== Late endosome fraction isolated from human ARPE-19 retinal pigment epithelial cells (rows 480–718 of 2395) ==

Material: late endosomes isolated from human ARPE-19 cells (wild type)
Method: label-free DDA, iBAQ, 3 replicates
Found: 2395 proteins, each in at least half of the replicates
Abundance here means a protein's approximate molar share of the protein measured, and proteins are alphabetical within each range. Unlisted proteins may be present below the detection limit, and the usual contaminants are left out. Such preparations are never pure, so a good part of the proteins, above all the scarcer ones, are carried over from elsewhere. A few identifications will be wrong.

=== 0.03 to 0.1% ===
gene	name	known_location
ACTB	Actin, cytoplasmic 1	cytoplasm and cytoskeleton
ANXA1	Annexin A1	nucleus and cytoplasm
ARFIP1	Arfaptin-1	Golgi
BCAP29	B-cell receptor-associated protein 29	endoplasmic reticulum
CCN1	CCN family member 1	secreted
CDK5RAP3	CDK5 regulatory subunit-associated protein 3	endoplasmic reticulum and cytoplasm
DCBLD2	Discoidin, CUB and LCCL domain-containing protein 2	membrane
DDR2	Discoidin domain-containing receptor 2	cell membrane
EEA1	Early endosome antigen 1	cytoplasm and early endosome membrane
ELOVL1	Very long chain fatty acid elongase 1	endoplasmic reticulum
EPHA2	Ephrin type-A receptor 2	cell membrane and cell projection
FDFT1	Squalene synthase	endoplasmic reticulum
GNA13	Guanine nucleotide-binding protein subunit alpha-13	cell membrane and melanosome
GOLGB1	Golgin subfamily B member 1	Golgi
HLA-B	HLA class I histocompatibility antigen, B alpha chain	cell membrane and endoplasmic reticulum
IQGAP1	Ras GTPase-activating-like protein IQGAP1	cell membrane and nucleus
KIAA0319L	Dyslexia-associated protein KIAA0319-like protein	cytoplasmic granule membrane and Golgi
KTN1	Kinectin	endoplasmic reticulum
LNPEP	Leucyl-cystinyl aminopeptidase	cell membrane and secreted
LSS	Lanosterol synthase	endoplasmic reticulum
MAN2A1	Alpha-mannosidase 2	Golgi
MFGE8	Lactadherin	membrane and secreted
MFSD1	Lysosomal dipeptide transporter MFSD1	lysosome
NCEH1	Neutral cholesterol ester hydrolase 1	cell membrane and microsome
NSF	Vesicle-fusing ATPase	cytoplasm
PDGFRB	Platelet-derived growth factor receptor beta	cell membrane and cytoplasmic vesicle
PLPP1	Phospholipid phosphatase 1	cell membrane and apical cell membrane
PPIA	Peptidyl-prolyl cis-trans isomerase A	cytoplasm and secreted
RAB22A	Ras-related protein Rab-22A	endosome membrane and cell membrane
RAB23	Ras-related protein Rab-23	cell membrane and cytoplasm
RABAC1	Prenylated Rab acceptor protein 1	cell membrane and cytoplasm
RNF13	E3 ubiquitin-protein ligase RNF13	endoplasmic reticulum and late endosome membrane
RPL12	Large ribosomal subunit protein uL11	cytoplasm
RPL23	Large ribosomal subunit protein uL14	cytoplasm
RPLP0/RPLP0P6	Large ribosomal subunit protein uL10	nucleus and cytoplasm
RPS23	Small ribosomal subunit protein uS12	cytoplasm and cytosol
RPS26/RPS26P11	Small ribosomal subunit protein eS26	cytoplasm and cytosol
RRAS	Ras-related protein R-Ras	cell membrane
RTN3	Reticulon-3	endoplasmic reticulum and Golgi
SELENOI	Ethanolaminephosphotransferase 1	endoplasmic reticulum
SNAP23	Synaptosomal-associated protein 23	cell membrane and synapse
STXBP1	Syntaxin-binding protein 1	cytoplasm and cytosol
TMEM33	Transmembrane protein 33	endoplasmic reticulum and melanosome
VAMP4	Vesicle-associated membrane protein 4	Golgi
YIPF2	Protein YIPF2	Golgi and late endosome membrane

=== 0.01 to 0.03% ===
gene_name	description	known_location
ABCB6	ATP-binding cassette sub-family B member 6	cell membrane and mitochondrion
ABHD12	Lysophosphatidylserine lipase ABHD12	endoplasmic reticulum
ACSL1	Long-chain-fatty-acid--CoA ligase 1	mitochondrion and peroxisome
ACTR3	Actin-related protein 3	cytoplasm and cytoskeleton
ALG1	Chitobiosyldiphosphodolichol beta-mannosyltransferase	endoplasmic reticulum
ANO6	Anoctamin-6	cell membrane
AP1M1	AP-1 complex subunit mu-1	Golgi and cytoplasmic vesicle
AP2A2	AP-2 complex subunit alpha-2	cell membrane and membrane
AP2S1	AP-2 complex subunit sigma	cell membrane and membrane
ARFRP1	ADP-ribosylation factor-related protein 1	Golgi
ARLN	Sarcoplasmic/endoplasmic reticulum calcium ATPase regulator ARLN	endoplasmic reticulum
ATP13A3	Polyamine-transporting ATPase 13A3	recycling endosome membrane and early endosome membrane
ATP2C1	Calcium-transporting ATPase type 2C member 1	Golgi
ATP6AP2	Renin receptor	endoplasmic reticulum and lysosome
ATP6V0A2	V-type proton ATPase 116 kDa subunit a 2	cell membrane and endosome membrane
ATRAID	All-trans retinoic acid-induced differentiation factor	nucleus and cell membrane
B4GAT1	Beta-1,4-glucuronyltransferase 1	Golgi
BAIAP2	BAR/IMD domain-containing adapter protein 2	cytoplasm and membrane
BET1L	BET1-like protein	Golgi
C1QTNF5	Complement C1q tumor necrosis factor-related protein 5	secreted
CADM1	Cell adhesion molecule 1	cell membrane and synapse
CALD1	Caldesmon	cytoplasm and cytoskeleton
CAPN5	Calpain-5	
CAT	Catalase	peroxisome
CAV2	Caveolin-2	nucleus and cytoplasm
CCDC93	Coiled-coil domain-containing protein 93	early endosome
CD33	Myeloid cell surface antigen CD33	cell membrane and peroxisome
CD46	Membrane cofactor protein	cytoplasmic vesicle and secretory vesicle
CD82	CD82 antigen	cell membrane and cytoplasmic vesicle
CERS2	Ceramide synthase 2	endoplasmic reticulum
CFL1	Cofilin-1	nucleus and cytoplasm
CHMP1A	Charged multivesicular body protein 1a	cytoplasm and endosome membrane
CLCC1	Chloride channel CLIC-like protein 1	endoplasmic reticulum
CLGN	Calmegin	endoplasmic reticulum
CLINT1	Clathrin interactor 1	cytoplasm and perinuclear region
CMTM6	CKLF-like MARVEL transmembrane domain-containing protein 6	cell membrane and early endosome membrane
COMMD3	COMM domain-containing protein 3	cytoplasm and nucleus
CTNS	Cystinosin	lysosome and melanosome membrane
CTSB	Cathepsin B	lysosome and melanosome
CTSH	Pro-cathepsin H	lysosome
CYB561A3	Lysosomal membrane ascorbate-dependent ferrireductase CYB561A3	late endosome membrane and lysosome
CYP20A1	Cytochrome P450 20A1	membrane
DDRGK1	DDRGK domain-containing protein 1	endoplasmic reticulum
DERL2	Derlin-2	endoplasmic reticulum
EEF2	Elongation factor 2	cytoplasm and nucleus
ELOVL7	Very long chain fatty acid elongase 7	endoplasmic reticulum
EMC4	ER membrane protein complex subunit 4	endoplasmic reticulum
EMC6	ER membrane protein complex subunit 6	endoplasmic reticulum
ERGIC2	Endoplasmic reticulum-Golgi intermediate compartment protein 2	endoplasmic reticulum and Golgi
ERLIN1	Erlin-1	endoplasmic reticulum
ERO1A	ERO1-like protein alpha	endoplasmic reticulum and Golgi
ERP29	Endoplasmic reticulum resident protein 29	endoplasmic reticulum and melanosome
ESYT2	Extended synaptotagmin-2	cell membrane and endoplasmic reticulum
F11R	Junctional adhesion molecule A	cell junction and tight junction
F2R	Proteinase-activated receptor 1	cell membrane
F3	Tissue factor	membrane and secreted
FADS2	Acyl-CoA 6-desaturase	endoplasmic reticulum
FKBP2	Peptidyl-prolyl cis-trans isomerase FKBP2	endoplasmic reticulum
FKBP8	Peptidyl-prolyl cis-trans isomerase FKBP8	mitochondrion
FKBP9	Peptidyl-prolyl cis-trans isomerase FKBP9	endoplasmic reticulum
GABARAP	Gamma-aminobutyric acid receptor-associated protein	cytoplasmic vesicle and autophagosome membrane
GALNT12	Polypeptide N-acetylgalactosaminyltransferase 12	Golgi
GJA1	Gap junction alpha-1 protein	cell membrane and cell junction
GLT8D1	Glycosyltransferase 8 domain-containing protein 1	membrane
GNB4	Guanine nucleotide-binding protein subunit beta-4	
GNG5	Guanine nucleotide-binding protein G(I)/G(S)/G(O) subunit gamma-5	cell membrane
GNS	N-acetylglucosamine-6-sulfatase	lysosome
GOLGA7	Golgin subfamily A member 7	Golgi
GOLIM4	Golgi integral membrane protein 4	Golgi and endosome membrane
GOSR1	Golgi SNAP receptor complex member 1	Golgi
GOSR2	Golgi SNAP receptor complex member 2	Golgi and endoplasmic reticulum
GPC4	Glypican-4	cell membrane and secreted
GPR107	Protein GPR107	cell membrane and Golgi
H1-2	Histone H1.2	nucleus and chromosome
HACD3	Very-long-chain (3R)-3-hydroxyacyl-CoA dehydratase 3	endoplasmic reticulum
HEXB	Beta-hexosaminidase subunit beta	lysosome and cytoplasmic vesicle
HNRNPF	Heterogeneous nuclear ribonucleoprotein F	nucleus and nucleoplasm
HRAS	GTPase HRas	cell membrane and Golgi
HS2ST1	Heparan sulfate 2-O-sulfotransferase 1	Golgi
HSP90AB1	Heat shock protein HSP 90-beta	cytoplasm and melanosome
ICAM1	Intercellular adhesion molecule 1	membrane
ILVBL	2-hydroxyacyl-CoA lyase 2	endoplasmic reticulum
ITGA11	Integrin alpha-11	membrane
ITGA5	Integrin alpha-5	cell membrane and cell junction
JAM3	Junctional adhesion molecule C	cell membrane and cell junction
JTB	Protein JTB	membrane and mitochondrion
KCT2	Keratinocyte-associated transmembrane protein 2	membrane
KDSR	3-ketodihydrosphingosine reductase	endoplasmic reticulum
KRAS	GTPase KRas	cell membrane and endomembrane system
LAMTOR3	Ragulator complex protein LAMTOR3	late endosome membrane
LDLR	Low-density lipoprotein receptor	cell membrane and membrane
LHFPL2	LHFPL tetraspan subfamily member 2 protein	membrane
LIN7C	Protein lin-7 homolog C	cell membrane and basolateral cell membrane
LMAN2L	VIP36-like protein	endoplasmic reticulum and Golgi
LMBRD1	Lysosomal cobalamin transport escort protein LMBD1	endoplasmic reticulum and lysosome
LNPK	Endoplasmic reticulum junction formation protein lunapark	endoplasmic reticulum
LRPAP1	Alpha-2-macroglobulin receptor-associated protein	rough endoplasmic reticulum lumen and endoplasmic reticulum
LRRC1	Leucine-rich repeat-containing protein 1	cytoplasm and membrane
MAGT1	Dolichyl-diphosphooligosaccharide--protein glycosyltransferase subunit MAGT1	cell membrane and endoplasmic reticulum
MANBAL	Protein MANBAL	membrane
MANF	Mesencephalic astrocyte-derived neurotrophic factor	secreted and endoplasmic reticulum
MARVELD1	MARVEL domain-containing protein 1	cell membrane and cytoplasm
MATN2	Matrilin-2	secreted
MBLAC2	Acyl-coenzyme A thioesterase MBLAC2	endoplasmic reticulum and cell membrane
MFSD11	UNC93-like protein MFSD11	membrane
MGAT4B	Alpha-1,3-mannosyl-glycoprotein 4-beta-N-acetylglucosaminyltransferase B	Golgi
MGST3	Glutathione S-transferase 3, mitochondrial	mitochondrion
MME	Neprilysin	cell membrane
MSMO1	Methylsterol monooxygenase 1	endoplasmic reticulum
MTCH2	Mitochondrial carrier homolog 2	mitochondrion
MTDH	Protein LYRIC	endoplasmic reticulum and nucleus
MYDGF	Myeloid-derived growth factor	secreted and endoplasmic reticulum
NAT14	Probable N-acetyltransferase 14	membrane
NCLN	BOS complex subunit NCLN	endoplasmic reticulum
NHERF1	Na(+)/H(+) exchange regulatory cofactor NHE-RF1	cytoplasm and apical cell membrane
P2RX4	P2X purinoceptor 4	cell membrane and lysosome
PAM	Peptidyl-glycine alpha-amidating monooxygenase	cytoplasmic vesicle and secretory vesicle membrane
PBXIP1	Pre-B-cell leukemia transcription factor-interacting protein 1	cytoplasm and cytoskeleton
PEX11B	Peroxisomal membrane protein 11B	peroxisome
PGAM1	Phosphoglycerate mutase 1	
PGK1	Phosphoglycerate kinase 1	cytoplasm and cytosol
PHLDA3	Pleckstrin homology-like domain family A member 3	cytoplasm and membrane
PICALM	Phosphatidylinositol-binding clathrin assembly protein	cell membrane and membrane
PIP4P2	Type 2 phosphatidylinositol 4,5-bisphosphate 4-phosphatase	late endosome membrane and lysosome
PLD1	Phospholipase D1	cytoplasm and perinuclear region
PLXNB2	Plexin-B2	cell membrane
PODXL	Podocalyxin	apical cell membrane and cell projection
POR	NADPH--cytochrome P450 reductase	endoplasmic reticulum
PRDX4	Peroxiredoxin-4	cytoplasm and endoplasmic reticulum
PSEN1	Presenilin-1	endoplasmic reticulum and Golgi
RAB12	Ras-related protein Rab-12	recycling endosome membrane and lysosome
RAB27A	Ras-related protein Rab-27A	membrane and melanosome
RAB27B	Ras-related protein Rab-27B	membrane and late endosome
RAC2	Ras-related C3 botulinum toxin substrate 2	cytoplasm
RAP2B	Ras-related protein Rap-2b	recycling endosome membrane
RELL1	RELT-like protein 1	cell membrane
RPL17	Large ribosomal subunit protein uL22	cytoplasm
RPL36A	Large ribosomal subunit protein eL42	cytoplasm
RPL9	Large ribosomal subunit protein uL6	cytoplasm
RPS11	Small ribosomal subunit protein uS17	cytoplasm and nucleus
RPS13	Small ribosomal subunit protein uS15	cytoplasm and nucleus
RPS14	Small ribosomal subunit protein uS11	cytoplasm and nucleus
RPS2	Small ribosomal subunit protein uS5	cytoplasm and nucleus
RPS25	Small ribosomal subunit protein eS25	cytoplasm
RPS3	Small ribosomal subunit protein uS3	cytoplasm and nucleus
RPS3A	Small ribosomal subunit protein eS1	cytoplasm and nucleus
RPS4X	Small ribosomal subunit protein eS4, X isoform	cytoplasm and nucleus
RPS6	Small ribosomal subunit protein eS6	cytoplasm and nucleus
RPS7	Small ribosomal subunit protein eS7	cytoplasm and cytoskeleton
RPS8	Small ribosomal subunit protein eS8	cytoplasm and membrane
RRBP1	Ribosome-binding protein 1	endoplasmic reticulum
SDC4	Syndecan-4	membrane and secreted
SEC11A	Signal peptidase complex catalytic subunit SEC11A	endoplasmic reticulum
SEZ6L2	Seizure 6-like protein 2	
SLC11A2	Natural resistance-associated macrophage protein 2	early endosome membrane and apical cell membrane
SLC25A5	ADP/ATP translocase 2	mitochondrion and membrane
SLC2A3/SLC2A14	Solute carrier family 2, facilitated glucose transporter member 3	cell membrane and perikaryon
SLC39A7	Zinc transporter SLC39A7	endoplasmic reticulum and Golgi
SLC41A3	Solute carrier family 41 member 3	mitochondrion
SLC5A3	Sodium/myo-inositol cotransporter	apical cell membrane and basolateral cell membrane
SMIM1	Small integral membrane protein 1	cell membrane
SMIM13	Small integral membrane protein 13	membrane
SMIM7	Small integral membrane protein 7	membrane
SND1	Staphylococcal nuclease domain-containing protein 1	cytoplasm and nucleus
SOAT1	Sterol O-acyltransferase 1	endoplasmic reticulum
SPECC1	Cytospin-B	nucleus and membrane
SPTAN1	Spectrin alpha chain, non-erythrocytic 1	cytoplasm and cytoskeleton
SSR3	Translocon-associated protein subunit gamma	endoplasmic reticulum
ST3GAL4	CMP-N-acetylneuraminate-beta-galactosamide-alpha-2,3-sialyltransferase 4	Golgi and secreted
STT3B	Dolichyl-diphosphooligosaccharide--protein glycosyltransferase subunit STT3B	endoplasmic reticulum
STX5	Syntaxin-5	endoplasmic reticulum and Golgi
SUMF2	Inactive C-alpha-formylglycine-generating enzyme 2	endoplasmic reticulum
SVIP	Small VCP/p97-interacting protein	membrane and smooth endoplasmic reticulum membrane
SYVN1	E3 ubiquitin-protein ligase synoviolin	endoplasmic reticulum
TEX264	Testis-expressed protein 264	endoplasmic reticulum and cytoplasmic vesicle
TGFBI	Transforming growth factor-beta-induced protein ig-h3	secreted and extracellular space
TMEM164	Transmembrane protein 164	membrane
TMEM181	Transmembrane protein 181	membrane
TMEM230	Transmembrane protein 230	membrane and Golgi
TMEM50A	Transmembrane protein 50A	membrane
TMEM50B	Transmembrane protein 50B	endoplasmic reticulum and Golgi
TMEM87B	Transmembrane protein 87B	Golgi
TMX2	Thioredoxin-related transmembrane protein 2	endoplasmic reticulum and mitochondrion
TOR1AIP2	Torsin-1A-interacting protein 2	endoplasmic reticulum and nucleus
TPCN1	Two pore channel protein 1	lysosome and endosome membrane
TPD52L1	Tumor protein D53	
TPD52L2	Tumor protein D54	
TPP1	Tripeptidyl-peptidase 1	lysosome and melanosome
TUBB4B/TUBB4A	Tubulin beta-4B chain	cytoplasm and cytoskeleton
UFL1	E3 UFM1-protein ligase 1	endoplasmic reticulum and cytoplasm
VCP	Transitional endoplasmic reticulum ATPase	cytoplasm and cytosol
VPS26C	Vacuolar protein sorting-associated protein 26C	endosome
VPS45	Vacuolar protein sorting-associated protein 45	Golgi and endosome membrane
YWHAQ	14-3-3 protein theta	cytoplasm